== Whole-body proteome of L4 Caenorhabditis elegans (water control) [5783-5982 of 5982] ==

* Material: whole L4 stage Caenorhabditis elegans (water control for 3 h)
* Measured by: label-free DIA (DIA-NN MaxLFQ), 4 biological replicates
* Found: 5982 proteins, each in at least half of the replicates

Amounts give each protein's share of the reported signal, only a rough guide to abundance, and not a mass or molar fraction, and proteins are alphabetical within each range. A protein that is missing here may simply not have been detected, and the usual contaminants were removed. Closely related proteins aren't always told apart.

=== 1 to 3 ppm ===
gene or accession	protein
abl-1	Tyrosine-protein kinase abl-1
aex-5	Endoprotease aex-5
atg-13	Autophagy-related protein 13 homolog
atg-16.1	Autophagic-related protein 16.1
B0001.8a	
bath-42	BTB and MATH domain-containing protein 42
best-24	Bestrophin homolog 24
bir-2	Baculoviral IAP repeat-containing protein bir-2
C01G12.8	Sodium\/potassium-transporting ATPase subunit alpha
C01G5.5	Aldo_ket_red domain-containing protein
C01G8.4	J domain-containing protein
C04E12.2	DUF19 domain-containing protein
C04F5.7	Glucuronosyltransferase
C05C10.7	
C06E7.4a	
C11H1.3	RING-type E3 ubiquitin transferase
C14C10.2a	
C16C2.3a	Rho-GAP domain-containing protein
C17H12.10	
C23G10.7	Probable tRNA (uracil-O(2)-)-methyltransferase
C25A1.1	FAM192A_Fyv6_N domain-containing protein
C27A12.10	MBD_C domain-containing protein
C27D8.4	Epimerase domain-containing protein
C28C12.7a	
C28G1.1	UAS domain-containing protein
C28G1.6	RING-type domain-containing protein
C32D5.11	RING-type domain-containing protein
C32F10.4	
C35A5.2	Glucuronosyltransferase
C35C5.6	
C44B12.1	
C46C11.2	
C46F9.3	
C48A7.1b	Voltage-dependent L-type calcium channel subunit alpha
C50B6.9	
C54G7.3a	
cav-2	Caveolin-2
ceh-18	Homeobox protein ceh-18
cit-1.2	Cyclin-T1.2
cnnm-3	Metal transporter cnnm-3
crn-7	Cell-death-related nuclease 7
cup-15	Coelomocyte uptake defective protein 15
cwf-19L2	CWF19-like protein 2 homolog
cyp-35d1	Probable cytochrome P450 cyp-35D1
daao-1	D-amino-acid oxidase
dkf-2	Serine/threonine-protein kinase dkf-2
dpy-22	Mediator of RNA polymerase II transcription subunit 12
elt-2	Transcription factor elt-2
F01F1.11	
F07H5.8	
F08D12.3	
F12E12.11	
F12F3.1a	
F15D3.6	PRELI\/MSF1 domain-containing protein
F19H8.2	
F22D3.6	
F22E10.1	
F26A3.5	
F26F2.7	Protein TAPT1 homolog
F26H9.2	
F29B9.9a	Col_cuticle_N domain-containing protein
F31D4.5	Pleckstrin homology domain-containing family D member 1
F32B5.6a	
F32H2.7	
F33E11.2a	
F35F10.1	PAW domain-containing protein
F35H12.4	
F37D6.1	
F38E9.1	
F40F4.5	Tubulin alpha chain
F40F4.8	
F40F9.5	
F41G3.3a	
F45E4.10b	
F46F6.1a	UDENN domain-containing protein
F47G3.1	
F49E8.2a	
F49H12.6a	PlsC domain-containing protein
F54C4.3	C2H2-type domain-containing protein
F54E4.3	
F55F8.7	Protein-tyrosine-phosphatase
F56C9.3	ZT_dimer domain-containing protein
F58A4.6	Uncharacterized protein F58A4.6
F58G11.3a	
fos-1	Transcription factor fos-1
gld-3	Defective in germ line development protein 3
gln-2	Probable glutamine synthetase
grh-1	Grainyhead-like protein 1 homolog
hda-2	Putative histone deacetylase 2
hsp-16.2	Heat shock protein hsp-16.2
K03D10.3a	Histone acetyltransferase
K07H8.9	KH domain-containing protein
K08E3.1	
K11G9.2	Carboxylic ester hydrolase
kbp-3	Kinetochore-binding protein 3
klp-3	Kinesin-like protein klp-3
knl-2	Kinetochore null protein 2
lat-1	Latrophilin-like protein 1
lid-1	Abhydrolase domain-containing protein lid-1
mes-3	Polycomb protein mes-3
nfi-1	Nuclear factor I family protein
orc-2	Origin recognition complex subunit 2
pak-2	Serine/threonine-protein kinase pak-2
parg-1	Poly(ADP-ribose) glycohydrolase 1
ptp-1	Tyrosine-protein phosphatase 1
R07B7.10	
R08E3.3a	Coiled-coil domain-containing protein 22 homolog
R09H10.4	SSD domain-containing protein
R53.7a	
R90.1	Protein kinase domain-containing protein
rcor-1	REST corepressor rcor-1
sas-5	Spindle assembly abnormal protein 5
sax-1	Serine/threonine-protein kinase sax-1
sel-12	Presenilin sel-12
smc-6	Structural maintenance of chromosomes protein 6 homolog smc-6
stn-1	Syntrophin-1
T01G5.2	UDP-glucuronosyltransferase
T02C12.3	
T05A1.2	Col_cuticle_N domain-containing protein
T05F1.11	Thioredoxin domain-containing protein
T08A11.1	DEP domain-containing protein
T10B5.7a	Lipase_3 domain-containing protein
T11B7.5	
T14B4.3	
T16G1.6	CHK domain-containing protein
T19E10.1a	
T21C12.1b	
T22H9.3	Piwi-like protein
T27A3.1a	HAP1 N-terminal domain-containing protein
T28D6.5a	
unc-36	Voltage-dependent calcium channel unc-36
VZC374L.1a	Protein kinase domain-containing protein
W08G11.3a	
W09B6.2a	TAF domain-containing protein
Y19D10B.6	
Y38F1A.1	
Y39A1A.20	
Y39A1C.4	Beta-N-acetylhexosaminidase
Y39A3CL.2	
Y43C5A.5a	Thymidine kinase
Y48A6C.3	C2H2-type domain-containing protein
Y49A10A.2	
Y53F4B.11a	
Y55B1BR.2	AF-4_C domain-containing protein
Y56A3A.7b	
Y59A8A.2	
Y67D2.4a	CP-type G domain-containing protein
Y67D2.7	
Y6B3B.4	SCAPER_N domain-containing protein
Y71F9AL.10a	RING-type domain-containing protein
Y75B7AL.4a	Rho-GAP domain-containing protein
Y94H6A.11a	

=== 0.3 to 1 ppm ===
gene or accession	protein
C18B12.2	
C24F3.4c	NAD_synthase domain-containing protein
C27A12.9	GPI ethanolamine phosphate transferase 3
C43H6.3	Ankyrin_rpt-contain_dom domain-containing protein
C44B9.1	
C46F2.1	
C48G7.3a	VPS9 domain-containing protein
cfp-1	CXXC-type zinc finger protein 1
chk-2	Serine/threonine-protein kinase chk-2
D1054.9b	
epg-2	Ectopic P granules protein 2
F10E9.5	Uncharacterized protein F10E9.5
F26E4.7a	
F33A8.10	DUF148 domain-containing protein
F35F10.6	
F45G2.3	Exonuclease 1
F48D6.1	TAFII28 domain-containing protein
F53A10.2a	Rap-GAP domain-containing protein
F54E12.2	
F57G8.5	Na_H_Exchanger domain-containing protein
F59A3.12	
frk-1	Fer-related kinase 1
H20J04.2	
H26D21.1	Checkpoint protein
hlh-1	Myoblast determination protein 1 homolog
K04C1.2b	
K10D2.5	Uncharacterized protein K10D2.5
K11D2.4a	
M01E5.3a	
M03C11.6	
prde-1	piRNA biogenesis factor prde-1
R07B7.2a	
R11H6.4a	
simr-1	Protein simr-1
spat-3	E3 ubiquitin-protein ligase RING2 homolog spat-3
T15B7.1	
toe-2	Target of ERK kinase mpk-1
tra-1	Sex-determining transformer protein 1
Y37E11AM.1a	
Y48G1C.12	Anaphase-promoting complex subunit 10
Y53F4B.27a	
Y54E10BL.4	J domain-containing protein
Y73B3A.1	
ZK849.1	PDZ domain-containing protein

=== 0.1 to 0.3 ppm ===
gene or accession	protein
C34B7.4	Histone acetyltransferase
F49E10.1	Rab-GAP TBC domain-containing protein
soc-1	Multisubstrate adapter protein soc-1
Y39B6A.5a	